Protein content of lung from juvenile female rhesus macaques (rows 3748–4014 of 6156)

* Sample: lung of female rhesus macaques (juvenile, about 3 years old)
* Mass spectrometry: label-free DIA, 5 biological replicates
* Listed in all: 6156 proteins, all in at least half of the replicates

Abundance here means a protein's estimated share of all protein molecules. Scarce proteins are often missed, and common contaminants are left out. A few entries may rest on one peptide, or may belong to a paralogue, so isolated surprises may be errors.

Atypical kinase COQ8A, mitochondrial (COQ8A): 6.8 ppm; F7FRI0: 6.8 ppm; A0A1D5Q8Z9: 6.8 ppm; G7N104: 6.8 ppm; Ketimine reductase mu-crystallin (CRYM): 6.8 ppm; Presequence protease, mitochondrial (PITRM1): 6.8 ppm; A0A1D5QDY6: 6.8 ppm; SWI/SNF related, matrix associated, actin dependent regulator of chromatin, subfamily a, member 1 (SMARCA1): 6.8 ppm; Cytochrome c oxidase assembly factor 1 (COA1): 6.8 ppm; A0A1D5RL12: 6.8 ppm, found in 4 of 5; Serine hydroxymethyltransferase (SHMT2): 6.8 ppm.
Pleckstrin homology domain containing A5 (PLEKHA5): 6.8 ppm; F7D7T3: 6.8 ppm; ubiquitinyl hydrolase 1 (ATXN3): 6.8 ppm; Small ribosomal subunit protein uS17m (MRPS17): 6.8 ppm; Superkiller complex protein 2 (SKIC2): 6.8 ppm; A0A1D5Q3F5: 6.8 ppm; Inactive rhomboid protein (RHBDF1): 6.8 ppm; Serine/threonine-protein kinase PRP4 homolog (PRP4K): 6.8 ppm; Serine/threonine-protein kinase MARK2 (MARK2): 6.7 ppm; Inositol 1,4,5-trisphosphate receptor (EGK_11469): 6.7 ppm; FAD synthase (FLAD1): 6.7 ppm.
Regulator of microtubule dynamics protein 1 (RMDN1): 6.7 ppm; Ragulator complex protein LAMTOR5 (LAMTOR5): 6.7 ppm; Rho GTPase-activating protein 12 (ARHGAP12): 6.7 ppm; Protein phosphatase 1 regulatory subunit 13 like (PPP1R13L): 6.7 ppm; Tyrosine-protein kinase BAZ1B (BAZ1B): 6.7 ppm; Integrator complex subunit 5 (C14H11orf98): 6.7 ppm; OTU deubiquitinase with linear linkage specificity (EGK_16371): 6.7 ppm; Mitochondrial glutamate carrier 1 (EGK_05830): 6.7 ppm; Alpha-galactosidase (NAGA): 6.7 ppm; Gfo/Idh/MocA-like oxidoreductase domain containing 1 (GFOD1): 6.7 ppm; Translocation protein SEC63 homolog (SEC63): 6.7 ppm.
Protein VAC14 homolog (VAC14): 6.7 ppm; Nucleoporin 133 (NUP133): 6.7 ppm; diphosphoinositol-polyphosphate diphosphatase (NUDT4): 6.7 ppm; OTU domain-containing protein 7B (OTUD7B): 6.7 ppm; MHC class 1 protein (Mamu-I): 6.7 ppm, found in 4 of 5; ATP binding cassette subfamily B member 4 (ABCB4): 6.7 ppm; High mobility group protein B3 (HMGB3): 6.7 ppm; Succinate dehydrogenase complex assembly factor 4 (SMAP1): 6.7 ppm; A0A1D5Q4Y0: 6.7 ppm; Thioredoxin-interacting protein (TXNIP): 6.7 ppm; Golgi apparatus protein 1 (GLG1): 6.7 ppm.
F7GQ51: 6.7 ppm; A0A1D5Q2E5: 6.7 ppm; Gem-associated protein 5 (GEMIN5): 6.7 ppm; Ribonuclease K6 (RNASE6): 6.7 ppm; TOG domain-containing protein (EGK_05189): 6.7 ppm; Adapter protein GRID (GRAP2): 6.7 ppm; Cysteine-rich tail protein 1 (EGK_07145): 6.7 ppm, found in 3 of 5; FMR1 autosomal homolog 2 (FXR2): 6.7 ppm, found in 4 of 5; NUBP iron-sulfur cluster assembly factor 2, cytosolic (NUBP2): 6.7 ppm; Rab5 GDP/GTP exchange factor (RABGEF1): 6.7 ppm; Hdc homolog, cell cycle regulator (HECA): 6.6 ppm.
Testican-2 (SPOCK2): 6.6 ppm; COMM domain containing 10 (COMMD10): 6.6 ppm; F7EMJ2: 6.6 ppm; Secretory carrier-associated membrane protein (SCAMP5): 6.6 ppm; Signal transducer and activator of transcription (EGK_08731): 6.6 ppm; U5 small nuclear ribonucleoprotein TSSC4 (TSSC4): 6.6 ppm; Zinc finger CCCH-type antiviral protein 1 isoform 1 (ZC3HAV1): 6.6 ppm; F7AS65: 6.6 ppm; Enoyl-[acyl-carrier-protein] reductase, mitochondrial (MECR): 6.6 ppm; Serine/threonine-protein kinase VRK1 (VRK1): 6.6 ppm; Splicing factor 3B subunit 5 (SF3B5): 6.6 ppm.
F6VD19: 6.6 ppm; Protein kinase C (PRKCZ): 6.6 ppm; Glycogen [starch] synthase (GYS2): 6.6 ppm; TSC22 domain family protein 4 (EGK_13528): 6.6 ppm; WD repeat domain phosphoinositide-interacting protein 2 (EGK_13448): 6.6 ppm; 1-phosphatidylinositol 3-phosphate 5-kinase (PIKFYVE): 6.6 ppm, found in 3 of 5; A0A1D5Q6L7: 6.6 ppm, found in 4 of 5; Adenosine 5'-monophosphoramidase HINT3 (HINT3): 6.5 ppm; Mitochondrial ribosomal protein S28 (MRPS28): 6.5 ppm; Plexin C1 (PLXNC1): 6.5 ppm; Importin 9 (IPO9): 6.5 ppm.
A0A1D5RH88: 6.5 ppm, found in 3 of 5; Sushi, von Willebrand factor type A, EGF and pentraxin domain-containing protein 1 (SVEP1): 6.5 ppm; Dual specificity mitogen-activated protein kinase kinase 4 (MAP2K4): 6.5 ppm; Octanoyl-[acyl-carrier-protein]:protein N-octanoyltransferase LIPT2, mitochondrial (LIPT2): 6.5 ppm, found in 4 of 5; Hepatocyte growth factor receptor (MET): 6.5 ppm, found in 4 of 5; Protein Hikeshi (HIKESHI): 6.5 ppm; Golgi phosphoprotein 3 (GOLPH3): 6.5 ppm; ABI gene family member 3 (ABI3): 6.5 ppm; Immunglobulin light chain variable region (A0A0H4LFQ9): 6.5 ppm; A0A1D5REJ0: 6.5 ppm; N-sulfoglucosamine sulfohydrolase (EGK_09066): 6.5 ppm.
A0A1D5QM68: 6.5 ppm; Rho GTPase activating protein 27 (ARHGAP27): 6.5 ppm; Tyrosine-protein kinase Mer (MERTK): 6.5 ppm; DNA-directed RNA polymerase subunit (POLR2I): 6.5 ppm; A0A1D5Q629: 6.5 ppm; Vacuolar protein sorting-associated protein 11 homolog (EGK_06975): 6.5 ppm; Monoacylglycerol lipase ABHD6 (ABHD6): 6.5 ppm; RING-type E3 ubiquitin transferase (RC3H2): 6.5 ppm; Protein-glucosylgalactosylhydroxylysine glucosidase (PGGHG): 6.5 ppm; Glycolipid transfer protein (EGK_04169): 6.5 ppm; Multimerin-2 (MMRN2): 6.5 ppm.
A0A1D5R823: 6.5 ppm; Glypican-1 (GPC1): 6.5 ppm, found in 4 of 5; Actin filament-associated protein 1-like 2 (AFAP1L2): 6.5 ppm; ATP-binding cassette sub-family E member 1 (EGK_16133): 6.5 ppm, found in 4 of 5; AP2 associated kinase 1 (AAK1): 6.5 ppm; Delta-1-pyrroline-5-carboxylate synthase (ALDH18A1): 6.5 ppm; Zinc finger ZZ-type and EF-hand domain containing 1 (ZZEF1): 6.5 ppm; A0A1D5R120: 6.4 ppm; Vacuolar fusion protein CCZ1 homolog (LOC106995287): 6.4 ppm; Nuclear factor 1 (NFIC): 6.4 ppm; Protein BUD31 homolog (BUD31): 6.4 ppm.
F6ZWW4: 6.4 ppm; Serine/threonine-protein kinase WNK3 (WNK3): 6.4 ppm; SWI/SNF Subunit INI1 DNA binding domain-containing protein (EGK_21210): 6.4 ppm; Zinc finger CCCH domain-containing protein 15 (ZC3H15): 6.4 ppm; Guanylate cyclase soluble subunit alpha-2 (EGK_06850): 6.4 ppm; Protein-L-isoaspartate O-methyltransferase domain-containing protein 1 (PCMTD1): 6.4 ppm; F7H5T4: 6.4 ppm; F6VE23: 6.4 ppm; Forkhead box O3 (FOXO3): 6.4 ppm; pancreatic ribonuclease (RNASE1): 6.4 ppm; Transmembrane protein 223 (TMEM223): 6.4 ppm.
SH2 domain containing 4A (SH2D4A): 6.4 ppm, found in 4 of 5; Growth hormone-inducible transmembrane protein (GHITM): 6.4 ppm; Glucosidase alpha, neutral C (GANC): 6.4 ppm; Arf-GAP with coiled-coil, ANK repeat and PH domain-containing protein (ACAP2): 6.4 ppm; F6UFR3: 6.4 ppm, found in 4 of 5; Adhesion G protein-coupled receptor F5 (ADGRF5): 6.4 ppm; Rho GTPase activating protein 4 (ARHGAP4): 6.4 ppm; RAS protein activator like-3 (RASAL3): 6.3 ppm; WD repeat-containing protein 18 (EGK_09827): 6.3 ppm, found in 4 of 5; Syntaxin-3 (STX3): 6.3 ppm; Negative elongation factor A (NELFA): 6.3 ppm.
Peptidylprolyl isomerase domain and WD repeat-containing protein 1 (PPWD1): 6.3 ppm; Mitochondrial-processing peptidase subunit alpha (PMPCA): 6.3 ppm; CDKN2A interacting protein (CDKN2AIP): 6.3 ppm; AMP deaminase (AMPD2): 6.3 ppm; A0A1D5QNT4: 6.3 ppm; PDS5 cohesin associated factor A (PDS5A): 6.3 ppm; Electron transfer flavoprotein-ubiquinone oxidoreductase (ETFDH): 6.3 ppm; Ephrin-A1 (EFNA1): 6.3 ppm; 5'-AMP-activated protein kinase subunit beta-1 (PRKAB1): 6.3 ppm; Cleavage and polyadenylation specificity factor subunit 3 (EGK_05038): 6.3 ppm; Synaptogyrin 1 (SYNGR1): 6.3 ppm.
F7HF51: 6.3 ppm; F6WWV1: 6.3 ppm; DNA mismatch repair protein (MSH2): 6.3 ppm; Transforming growth factor beta receptor type 3 (TGFBR3): 6.3 ppm; EF-hand domain family member D2 (EFHD2): 6.3 ppm; Shroom family member 4 (SHROOM4): 6.3 ppm; non-specific serine/threonine protein kinase (STK38L): 6.3 ppm; Autophagy-related protein 16-1 (ATG16L1): 6.3 ppm; DNA repair protein RAD50 (RAD50): 6.3 ppm; Retinoic acid receptor responder protein 2 (EGK_14326): 6.3 ppm; Structural maintenance of chromosomes flexible hinge domain-containing protein 1 (SMCHD1): 6.3 ppm.
A0A1D5RCA0: 6.3 ppm; Splicing factor 3B subunit 4 (SF3B4): 6.3 ppm, found in 4 of 5; TP53-binding protein 1 (TP53BP1): 6.3 ppm; ubiquitinyl hydrolase 1 (USP39): 6.3 ppm; Family with sequence similarity 171 member A1 (FAM171A1): 6.3 ppm; Transmembrane protein 11 (TMEM11): 6.3 ppm; ATPase WRNIP1 (WRNIP1): 6.3 ppm; Sperm-associated antigen 1 (SPAG1): 6.3 ppm; A0A1D5QUL6: 6.3 ppm; Cell division protein kinase 9 (EGK_07855): 6.3 ppm, found in 4 of 5; A0A1D5QV17: 6.3 ppm.
Eukaryotic translation initiation factor 4 gamma 3 (EIF4G3): 6.3 ppm; Deoxyuridine 5'-triphosphate nucleotidohydrolase (DUT): 6.3 ppm; Alkylglycerone-phosphate synthase (AGPS): 6.3 ppm; F7HEK8: 6.3 ppm; Serine/threonine-protein phosphatase 2A 56 kDa regulatory subunit (PPP2R5E): 6.3 ppm; Cullin-1 (CUL1): 6.3 ppm; DnaJ homolog subfamily C member 10 (DNAJC10): 6.3 ppm; F6Y3G0: 6.2 ppm; Arpin (ARPIN): 6.2 ppm; F7GWU2: 6.2 ppm; F7H436: 6.2 ppm.
Rho GTPase activating protein 33 (ARHGAP33): 6.2 ppm, found in 4 of 5; TBC1 domain family member 15 (TBC1D15): 6.2 ppm; Polyadenylate-binding protein 5 (PABPC5): 6.2 ppm, found in 3 of 5; Cordon-bleu WH2 repeat protein (COBL): 6.2 ppm; Fibroleukin (FGL2): 6.2 ppm; Chromodomain helicase DNA binding protein 6 (CHD6): 6.2 ppm; Ubiquitin carboxyl-terminal hydrolase (MINDY1): 6.2 ppm; F7HGX9: 6.2 ppm; NADP-retinol dehydrogenase (EGK_11058): 6.2 ppm; A0A1D5R216: 6.2 ppm; Vesicle transport protein USE1 (USE1): 6.2 ppm.
Fragile X messenger ribonucleoprotein 1 (FMR1): 6.2 ppm; Tyrosine--tRNA ligase (EGK_03515): 6.2 ppm; DENN domain containing 4C (DENND4C): 6.2 ppm; TATA-box binding protein associated factor 9b (TAF9B): 6.2 ppm; Endoplasmic reticulum membrane protein complex subunit 7 (EMC7): 6.2 ppm; Solute carrier family 35 member E3 (SLC35E3): 6.2 ppm; F6YJI3: 6.2 ppm; Apoptotic protease-activating factor 1 (APAF1): 6.2 ppm; Dihydropyrimidine dehydrogenase [NADP(+)] (DPYD): 6.2 ppm; Ribosome quality control complex subunit NEMF (NEMF): 6.2 ppm; A0A1D5QFZ0: 6.2 ppm.
CD276 antigen (CD276): 6.2 ppm; Probable arginine--tRNA ligase, mitochondrial (RARS2): 6.2 ppm; Forkhead box protein K1 (FOXK1): 6.2 ppm; A0A1D5RCN9: 6.2 ppm; F7HS46: 6.2 ppm; A0A1D5Q3B4: 6.2 ppm; StAR related lipid transfer domain containing 10 (STARD10): 6.1 ppm; Outer mitochondrial transmembrane helix translocase (ATAD1): 6.1 ppm; YTH domain-containing family protein (YTHDF3): 6.1 ppm; Complement C3 (LOC714514): 6.1 ppm; Luc7-like protein (LUC7L3): 6.1 ppm.
Microtubule-associated protein (MAPT): 6.1 ppm; Factor VII-activating protease (HABP2): 6.1 ppm; GrpE protein homolog (GRPEL1): 6.1 ppm, found in 4 of 5; A0A1D5QW30: 6.1 ppm; non-specific serine/threonine protein kinase (SLK): 6.1 ppm; non-specific serine/threonine protein kinase (STK25): 6.1 ppm; Biphenyl hydrolase like (BPHL): 6.1 ppm; Matrix metallopeptidase 8 (MMP8): 6.1 ppm; Ganglioside-induced differentiation-associated protein 2 (GDAP2): 6.1 ppm; Transforming growth factor beta (TGFB1): 6.1 ppm; Interferon-induced guanylate-binding protein 2 (GBP2): 6.1 ppm.
Rho GTPase activating protein 6 (ARHGAP6): 6.1 ppm; Proto-oncogene vav (VAV1): 6.1 ppm; BRISC and BRCA1-A complex member 2 (BABAM2): 6.1 ppm; Dystonin (DST): 6.1 ppm; Nucleolar GTP-binding protein 1 (EGK_19405): 6.1 ppm; F7GLH7: 6.1 ppm; aldehyde oxidase (AOX1): 6.1 ppm; Deubiquitinating protein VCPIP1 (VCPIP1): 6.1 ppm; Syntaxin-2 (STX2): 6.1 ppm; Polypeptide N-acetylgalactosaminyltransferase (GALNT2): 6.1 ppm; DCC-interacting protein 13-beta (APPL2): 6.1 ppm.
F7BXC4: 6.1 ppm; A0A1D5Q311: 6 ppm; Ceramide transfer protein (CERT1): 6 ppm; Protein kinase C (PRKCI): 6 ppm, found in 3 of 5; A0A1D5QMH9: 6 ppm; TNF receptor-associated factor 6 (TRAF6): 6 ppm; Lectin, mannose binding 2 like (LMAN2L): 6 ppm; WW domain binding protein 2 (WBP2): 6 ppm; Cleavage stimulation factor subunit 1 (CSTF1): 6 ppm; A0A1D5R3X8: 6 ppm; Perforin-1 (EGK_19758): 6 ppm.
CRK SH3-binding GNRP (RAPGEF1): 6 ppm; DDB1- and CUL4-associated factor 7 (DCAF7): 6 ppm; DNA replication licensing factor MCM3 (MCM3): 6 ppm; Bone marrow stromal antigen 2 (A0A346NV72): 6 ppm; NADP-retinol dehydrogenase (RDH11): 6 ppm; Density-regulated protein (EGK_04310): 6 ppm; Unconventional myosin-Va (MYO5A): 6 ppm; A0A1D5QZV7: 6 ppm; dipeptidyl-peptidase IV (DPP9): 6 ppm; Protein C10 (C11H12orf57): 6 ppm; Galactose-1-phosphate uridylyltransferase (GALT): 6 ppm.
A0A1D5R5K9: 6 ppm; Cohesin subunit SA (EGK_20902): 6 ppm; Leucine-rich repeat-containing protein 1 (LRRC1): 6 ppm; GATOR2 complex protein WDR59 (WDR59): 6 ppm, found in 4 of 5; Twisted gastrulation BMP signaling modulator 1 (TWSG1): 6 ppm; non-specific serine/threonine protein kinase (MINK1): 5.9 ppm; A0A1D5Q5H1: 5.9 ppm; Neprilysin (MME): 5.9 ppm; Mitochondrial-processing peptidase subunit beta (PMPCB): 5.9 ppm; A0A1D5QNU0: 5.9 ppm, found in 4 of 5; WD repeat domain phosphoinositide-interacting protein 1 (WIPI1): 5.9 ppm.
SNF-related serine/threonine-protein kinase (SNRK): 5.9 ppm; A0A1D5QB22: 5.9 ppm; Actin nucleation-promoting factor WAS (WAS): 5.9 ppm.